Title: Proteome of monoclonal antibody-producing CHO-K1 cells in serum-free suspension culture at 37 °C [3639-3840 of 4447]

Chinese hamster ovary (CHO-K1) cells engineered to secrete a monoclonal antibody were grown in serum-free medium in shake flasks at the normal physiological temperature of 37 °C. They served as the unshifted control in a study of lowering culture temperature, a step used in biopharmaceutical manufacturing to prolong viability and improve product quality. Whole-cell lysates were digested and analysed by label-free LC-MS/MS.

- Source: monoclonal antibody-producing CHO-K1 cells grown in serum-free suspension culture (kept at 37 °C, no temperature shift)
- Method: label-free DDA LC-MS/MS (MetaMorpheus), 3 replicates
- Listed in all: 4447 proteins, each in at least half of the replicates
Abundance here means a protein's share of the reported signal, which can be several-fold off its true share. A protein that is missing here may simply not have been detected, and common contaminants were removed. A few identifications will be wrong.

3639. U2-associated protein SR140 (I79_025707) [G3IP08]: 22 ppm
3640. Heparan sulfate 2-O-sulfotransferase 1 (I79_024070) [G3IJN4]: 22 ppm
3641. ATP binding cassette subfamily C member 5 (Abcc5) [G3I322]: 22 ppm
3642. Serine/threonine-protein phosphatase 6 catalytic subunit (I79_016494) [G3HZI9]: 22 ppm
3643. N-acetylglucosamine-1-phosphotransferase subunits alpha/beta (I79_005832) [G3H678]: 22 ppm, found in 2 of 3
3644. Trafficking protein particle complex subunit 5 (Trappc5) [G3HWW9]: 21 ppm
3645. Prostaglandin E synthase 2 (I79_014770) [G3HUZ7]: 21 ppm
3646. Tensin-3 (Tns3) [G3HXX3]: 21 ppm
3647. Sphingolipid delta(4)-desaturase DES1 (I79_000048) [G3GRA5]: 21 ppm
3648. Protein Abitram (Abitram) [G3H9F6]: 21 ppm
3649. MMS19 nucleotide excision repair protein (I79_003420) [G3GZX2]: 21 ppm
3650. Heparanase (I79_020442) [G3IA26]: 21 ppm
3651. PMS1 protein-like 1 (I79_022726) [G3IG49]: 21 ppm, found in 2 of 3
3652. Cytochrome c oxidase subunit 7A2, mitochondrial (LOC100767351) [G3H0Q2]: 21 ppm, found in 2 of 3
3653. Zinc finger protein-like 1 (Zfpl1) [G3IJ21]: 21 ppm
3654. Protein dopey-2 (I79_015758) [G3HXN0]: 21 ppm
3655. Protein zer-1-like (I79_023944) [G3IJB1]: 21 ppm
3656. Neurabin-2 (I79_010910) [G3HJR1]: 21 ppm, found in 2 of 3
3657. Uncharacterized protein C4orf14-like (I79_020019) [G3I8Y6]: 21 ppm
3658. VIP36-like protein (I79_004097) [G3H1R5]: 21 ppm
3659. Glycosylated lysosomal membrane protein (Glmp) [G3HG87]: 21 ppm
3660. Biogenesis of lysosome-related organelles complex 1 subunit 5 (Bloc1s5) [G3HD99]: 21 ppm
3661. Nuclear factor NF-kappa-B p100 subunit (I79_015877) [G3HXW2]: 21 ppm
3662. Zinc finger CCCH domain-containing protein 4 (I79_017042) [G3I0Z9]: 21 ppm
3663. Rho guanine nucleotide exchange factor 12 (I79_021821) [G3IDN8]: 21 ppm
3664. Replication termination factor 2 (Rtf2) [G3HBL4]: 21 ppm
3665. Diphthine--ammonia ligase (Dph6) [G3H5P7]: 21 ppm
3666. Mannosyltransferase (I79_021204) [G3IC17]: 21 ppm
3667. Chitobiosyldiphosphodolichol beta-mannosyltransferase (I79_015949) [G3HY32]: 21 ppm
3668. Ufm1-specific protease 2 (Ufsp2) [G3I3L7]: 21 ppm
3669. Transmembrane protein 9 (Tmem9) [G3H3J6]: 21 ppm
3670. Guanine nucleotide-binding protein subunit gamma (Gng11) [G3GXI4]: 21 ppm
3671. Xaa-Pro dipeptidase (I79_020067) [G3I933]: 21 ppm
3672. E2 ubiquitin-conjugating enzyme (I79_003977) [G3H1F2]: 21 ppm
3673. GPN-loop GTPase 3 (Gpn3) [G3H2A6]: 21 ppm
3674. Citrate synthase, mitochondrial (I79_009564) [G3HG45]: 21 ppm
3675. Prefoldin subunit 4 (I79_011645) [G3HLQ3]: 21 ppm
3676. NGFI-A-binding protein 2 (Nab2) [G3HW31]: 21 ppm
3677. DNA repair protein XRCC1 (I79_016282) [G3HYY9]: 21 ppm
3678. DnaJ-like subfamily B member 10 (I79_015305) [G3HWE8]: 21 ppm
3679. KTEL motif-containing protein 1 (I79_017261) [G3I1J9]: 21 ppm
3680. Syntaxin-5 (I79_023329) [G3IHN3]: 21 ppm
3681. EF-hand calcium-binding domain-containing protein 5 (I79_013363) [G3HR98]: 21 ppm
3682. Actin-related protein 2 (I79_022612) [G3IFT9]: 21 ppm
3683. ubiquitinyl hydrolase 1 (I79_017236) [G3I1H9]: 21 ppm
3684. Conserved oligomeric Golgi complex subunit 3 (I79_006527) [G3H830]: 21 ppm
3685. Autophagy related 2B (Atg2b) [G3HHD1]: 21 ppm
3686. Protein tweety homolog (I79_001686) [G3GVE9]: 21 ppm
3687. Meiosis-specific nuclear structural protein 1 (Mns1) [G3GRL2]: 21 ppm
3688. Disks large-like 3 (I79_017215) [G3I1G0]: 21 ppm
3689. EARP and GARP complex-interacting protein 1 (Eipr1) [G3I3C2]: 21 ppm
3690. RUN and FYVE domain-containing protein 1 (I79_012578) [G3HP72]: 21 ppm, found in 2 of 3
3691. Trophoblast glycoprotein (I79_000916) [G3GTD7]: 20 ppm
3692. Eukaryotic translation initiation factor 2-alpha kinase 1 (I79_010207) [G3HHU6]: 20 ppm, found in 2 of 3
3693. Uncharacterized protein (I79_025397) [G3IN85]: 20 ppm
3694. Plasma membrane calcium-transporting ATPase 1 (I79_011367) [G3HKY4]: 20 ppm
3695. Docking protein 1 (Dok1) [G3I7U7]: 20 ppm
3696. RBR-type E3 ubiquitin transferase (Rnf31) [G3HDE2]: 20 ppm
3697. Mitochondrial translation release factor 1 (Mtrf1) [G3HGU2]: 20 ppm
3698. D-aminoacyl-tRNA deacylase (Dtd1) [G3GVV9]: 20 ppm
3699. Protein diaphanous-like 3 (I79_006134) [G3H710]: 20 ppm
3700. Thioredoxin reductase 2, mitochondrial (I79_009033) [G3HEP5]: 20 ppm
3701. Protein kinase C-binding protein 1 (I79_006794) [G3H8T3]: 20 ppm
3702. Anaphase-promoting complex subunit CDC26 (Cdc26) [G3HI04]: 20 ppm
3703. Synembryn (I79_025076) [G3IMD7]: 20 ppm
3704. PCNA-associated factor (Pclaf) [G3IFS3]: 20 ppm
3705. Nuclear factor NF-kappa-B p100 subunit (I79_015876) [G3HXW1]: 20 ppm
3706. Succinate dehydrogenase assembly factor 2, mitochondrial (SDHAF2) [G3IER1]: 20 ppm
3707. Coiled-coil domain-containing protein 167 (I79_011166) [G3HKE6]: 20 ppm
3708. Transmembrane protein 115 (Tmem115) [G3H8B8]: 20 ppm
3709. Fibulin-7 (I79_003452) [G3H002]: 20 ppm
3710. Transmembrane protein with metallophosphoesterase domain (Tmppe) [G3H2P2]: 20 ppm
3711. Dynamin-1 (I79_021012) [G3IBJ1]: 20 ppm
3712. Polycomb protein EED (I79_015834) [G3HXS1]: 20 ppm
3713. Glycerophosphodiester phosphodiesterase 1 (Gde1) [G3ICV9]: 20 ppm
3714. Thioredoxin, mitochondrial (I79_025226) [G3IMT0]: 20 ppm
3715. Prostaglandin reductase 2 (Ptgr2) [G3HNH4]: 20 ppm
3716. Derlin-1 (I79_025694) [G3INZ6]: 20 ppm
3717. Centrosomal protein of 164 kDa (I79_020628) [G3IAK5]: 20 ppm, found in 2 of 3
3718. Myotubularin-related protein 6 (I79_006779) [G3H8R8]: 20 ppm
3719. Heat shock factor protein 4 (I79_016513) [G3HZK7]: 20 ppm
3720. Testican-2 (I79_017414) [G3I1Z1]: 20 ppm
3721. E3 ubiquitin-protein ligase TM129 isoform X1 (Tmem129) [G3HK79]: 20 ppm
3722. RNA-binding protein 27 (I79_010042) [G3HHE2]: 20 ppm
3723. Large ribosomal subunit protein mL42 (I79_013713) [G3HS87]: 20 ppm, found in 2 of 3
3724. Integrin alpha-6 (I79_001272) [G3GUB8]: 20 ppm, found in 2 of 3
3725. gamma-glutamylcyclotransferase (Ggct) [G3HJM5]: 20 ppm
3726. Transcription factor Sp1 (Sp1) [G3HV45]: 20 ppm
3727. Splicing factor U2AF subunit (LOC100763310) [G3HPQ0]: 20 ppm
3728. Glycogen [starch] synthase (I79_009910) [G3HH15]: 20 ppm
3729. Stromal membrane-associated protein 2 (I79_008236) [G3HCM6]: 20 ppm
3730. Lariat debranching enzyme (I79_009124) [G3HEX7]: 20 ppm
3731. Metaxin-2 (I79_004127) [G3H1U4]: 20 ppm
3732. 5'-nucleotidase (I79_012023) [G3HMQ1]: 20 ppm
3733. COMM domain-containing protein 7 (I79_008867) [G3HE88]: 20 ppm
3734. Uridine-cytidine kinase-like 1 (I79_009898) [G3HH03]: 20 ppm
3735. Engulfment and cell motility 2 (Elmo2) [G3H8U1]: 20 ppm
3736. PHD finger protein 2 (I79_001339) [G3GUH7]: 19 ppm
3737. DNA polymerase epsilon catalytic subunit (I79_008140) [G3HCD2]: 19 ppm
3738. Phosphoinositide phospholipase C (I79_004234) [G3H233]: 19 ppm
3739. GTP-binding protein 10 (Gtpbp10) [G3HL83]: 19 ppm
3740. tRNA-specific adenosine deaminase 1 (Adat1) [G3I4N4]: 19 ppm
3741. Protein NDRG1 (I79_025189) [G3IMP5]: 19 ppm
3742. Chromosome transmission fidelity factor 8 (Chtf8) [G3HKU5]: 19 ppm
3743. ceramide glucosyltransferase (I79_012709) [G3HPJ5]: 19 ppm
3744. 5-azacytidine-induced protein 1 (I79_002371) [G3GX57]: 19 ppm, found in 2 of 3
3745. Integral membrane protein 2 (I79_023151) [G3IH68]: 19 ppm
3746. Mediator of RNA polymerase II transcription subunit 11 (Med11) [G3GYB2]: 19 ppm
3747. Signal transducer and activator of transcription 5B (I79_011711) [G3HLW7]: 19 ppm
3748. ATP-dependent RNA helicase DHX8 (I79_026076) [G3IPZ1]: 19 ppm, found in 2 of 3
3749. Two pore calcium channel protein 1 (I79_019215) [G3I6T7]: 19 ppm
3750. BRCA1 associated ATM activator 1 (Brat1) [G3GVE7]: 19 ppm
3751. Serine/threonine-protein phosphatase 2A 56 kDa regulatory subunit gamma isoform (I79_004658) [G3H349]: 19 ppm
3752. ADP/ATP translocase (I79_006206) [G3H777]: 19 ppm
3753. Lipoyl synthase, mitochondrial (LIAS) [G3ILP2]: 19 ppm
3754. Tripeptidyl-peptidase 2 (I79_022562) [G3IFN9]: 19 ppm
3755. Zinc finger protein 706 (I79_011376) [G3HKZ3]: 19 ppm
3756. Muscleblind-like protein 2 (I79_000387) [G3GS74]: 19 ppm
3757. Mediator of RNA polymerase II transcription subunit 22 (I79_020333) [G3I9S4]: 19 ppm
3758. Sorting nexin-27 (I79_022940) [G3IGM2]: 19 ppm
3759. WD repeat-containing protein 76 (Wdr76) [G3H0T6]: 19 ppm
3760. proline--tRNA ligase (I79_000995) [G3GTL0]: 19 ppm
3761. WD repeat domain phosphoinositide-interacting protein 3 (I79_002446) [G3GXF6]: 19 ppm
3762. Dishevelled segment polarity protein 1 (Dvl1) [G3I423]: 19 ppm
3763. Protein FAM76B (I79_006269) [G3H7D7]: 19 ppm
3764. Zinc transporter ZIP10 (I79_021878) [G3IDU1]: 19 ppm
3765. tRNA N(3)-methylcytidine methyltransferase (I79_009660) [G3HGD6]: 19 ppm
3766. RING-type E3 ubiquitin transferase (I79_010849) [G3HJK2]: 19 ppm
3767. Oxysterol-binding protein (I79_014015) [G3HT14]: 19 ppm
3768. SWI/SNF-related matrix-associated actin-dependent regulator of chromatin subfamily D member 1 (Smarcd1) [G3HX65]: 19 ppm
3769. Putative histone-lysine N-methyltransferase NSD2 (I79_011093) [G3HK75]: 19 ppm
3770. Ras GTPase-activating protein 1 (I79_012764) [G3HPP9]: 19 ppm
3771. Small ribosomal subunit protein bS6m (I79_000842) [G3GT68]: 19 ppm, found in 2 of 3
3772. Zinc finger CCHC domain-containing protein 9 (Zcchc9) [G3I7B9]: 19 ppm
3773. UPF0366 protein C11orf67-like (I79_018681) [G3I5D6]: 19 ppm
3774. Glutamine rich 1 (Qrich1) [G3IB72]: 19 ppm
3775. General transcription factor 3C polypeptide 6 (I79_012053) [G3HMT1]: 19 ppm, found in 2 of 3
3776. 28S ribosomal protein S24, mitochondrial (I79_011846) [G3HM95]: 19 ppm
3777. Inactive hydroxysteroid dehydrogenase-like protein 1 (Hsdl1) [G3GRY1]: 18 ppm
3778. Pre-mRNA-splicing factor SPF27 (I79_009546) [G3HG27]: 18 ppm
3779. 60S ribosome subunit biogenesis protein NIP7-like (I79_013033) [G3HQD6]: 18 ppm
3780. Myotubularin-related protein 12 (I79_010532) [G3HIQ6]: 18 ppm
3781. Uridine-cytidine kinase (I79_009900) [G3HH04]: 18 ppm
3782. Transmembrane protein 168 (I79_001944) [G3GW33]: 18 ppm
3783. Calcium-binding and coiled-coil domain-containing protein 2 (Calcoco2) [G3HJN1]: 18 ppm, found in 2 of 3
3784. TELO2 interacting protein 2 (Tti2) [G3H057]: 18 ppm, found in 2 of 3
3785. Splicing factor, arginine/serine-rich 18 (I79_010585) [G3HIV7]: 18 ppm
3786. Stathmin (I79_017954) [G3I3E9]: 18 ppm
3787. sn-1-specific diacylglycerol lipase ABHD11 (I79_024914) [G3ILY8]: 18 ppm
3788. Signal transducer and activator of transcription (I79_015180) [G3HW32]: 18 ppm
3789. separase (I79_014828) [G3HV51]: 18 ppm
3790. Beta-2-syntrophin (I79_011325) [G3HKU3]: 18 ppm
3791. Leucine-rich repeat and calponin-likey domain-containing protein 4 (I79_018974) [G3I662]: 18 ppm
3792. THO complex subunit 7 homolog (Thoc7) [G3HIR7]: 18 ppm, found in 2 of 3
3793. Protein transport protein Sec24A (I79_004347) [G3H2D7]: 18 ppm, found in 2 of 3
3794. Protein FAM32A (Fam32a) [G3H4H8]: 18 ppm, found in 2 of 3
3795. UDP-D-xylose:beta-D-glucoside alpha-1,3-D-xylosyltransferase (I79_000357) [G3GS47]: 18 ppm
3796. Solute carrier family 12 member 2 (I79_017861) [G3I360]: 18 ppm
3797. MAGE family member D1 (Maged1) [G3HQ41]: 18 ppm
3798. Mutated melanoma-associated antigen 1-like protein 1 (I79_015242) [G3HW90]: 18 ppm
3799. Heterogeneous nuclear ribonucleoprotein G (I79_005965) [G3H6K1]: 18 ppm
3800. Sorting nexin-18 (I79_014937) [G3HVF0]: 18 ppm
3801. MOSC domain-containing protein 1, mitochondrial (I79_000076) [G3GRD3]: 18 ppm
3802. Sorting nexin-17 (Snx17) [G3GXT9]: 18 ppm
3803. Large ribosomal subunit protein mL64 (Gadd45gip1) [G3HCY3]: 18 ppm
3804. Metallo-beta-lactamase domain containing 2 (Mblac2) [G3HL72]: 18 ppm
3805. Protein CTLA-2-beta (I79_023037) [G3IGW0]: 18 ppm
3806. Abl interactor 2 (I79_003013) [G3GYV9]: 18 ppm
3807. Ubiquitin carboxyl-terminal hydrolase (I79_020243) [G3I9J6]: 18 ppm
3808. TOM1-like protein 2 (I79_001706) [G3GVG7]: 18 ppm
3809. Ceruloplasmin (I79_016988) [G3I0U6]: 18 ppm
3810. Protein misato-like 1 (I79_007982) [G3HC33]: 18 ppm
3811. Spindlin-1 (Spin1) [G3IF87]: 17 ppm
3812. HMG box transcription factor BBX (I79_008484) [G3HDA4]: 17 ppm
3813. Component of gems 4 (Glod4) [G3HTG6]: 17 ppm, found in 2 of 3
3814. Coiled-coil domain containing 12 (Ccdc12) [G3HKS3]: 17 ppm
3815. NEDD9-interacting protein with calponin-likey and LIM domains (I79_002510) [G3GXL8]: 17 ppm
3816. Golgi-resident adenosine 3',5'-bisphosphate 3'-phosphatase (I79_008439) [G3HD63]: 17 ppm
3817. Formin-like protein 3 (I79_022487) [G3IFG5]: 17 ppm
3818. Carbohydrate sulfotransferase (Chst14) [G3HYS9]: 17 ppm
3819. Vacuolar protein sorting-associated protein 51 homolog (I79_023849) [G3IJ19]: 17 ppm
3820. Inositol polyphosphate 5-phosphatase OCRL-1 (I79_004970) [G3H3X8]: 17 ppm
3821. Nucleolar protein 6 (I79_020621) [G3IAJ8]: 17 ppm
3822. Calcium/calmodulin-dependent protein kinase type II beta chain (I79_011859) [G3HMA8]: 17 ppm
3823. CWC25 spliceosome associated protein homolog (Cwc25) [G3H5W3]: 17 ppm
3824. Phosphoribosyl pyrophosphate synthase-associated protein 2 (I79_001737) [G3GVJ8]: 17 ppm
3825. Ubiquitin-conjugating enzyme E2 Q1 (I79_008027) [G3HBZ1]: 17 ppm
3826. Gamma-adducin (I79_025174) [G3IMN3]: 17 ppm
3827. Sugar phosphate phosphatase (Armt1) [G3GU16]: 17 ppm, found in 2 of 3
3828. Large ribosomal subunit protein uL30m (Mrpl30) [G3I700]: 17 ppm
3829. Protein GPR108 (Gpr108) [G3HCL7]: 17 ppm
3830. Anthrax toxin receptor (Antxr2) [G3I1L1]: 17 ppm
3831. Elongator complex protein 6 (I79_011290) [G3HKR1]: 17 ppm
3832. Poly(rC)-binding protein 3 (Pcbp3) [G3H8Y6]: 17 ppm
3833. GDP-fucose protein O-fucosyltransferase 2 (I79_006839) [G3H8Z0]: 17 ppm
3834. Coiled-coil domain-containing protein 137 (I79_025948) [G3IPN0]: 17 ppm
3835. Probable RNA-binding protein EIF1AD (Eif1ad) [G3I2F6]: 17 ppm
3836. EKC/KEOPS complex subunit TPRKB isoform X1 (Tprkb) [G3I493]: 17 ppm
3837. RNA-binding motif, single-stranded-interacting protein 2 (I79_013479) [G3HRN3]: 17 ppm
3838. Mitochondrial assembly of ribosomal large subunit protein 1 (I79_015118) [G3HVX4]: 17 ppm
3839. Protein IWS1-like (I79_011218) [G3HKJ1]: 17 ppm
3840. Protein Smaug-like 2 (I79_010773) [G3HJD1]: 17 ppm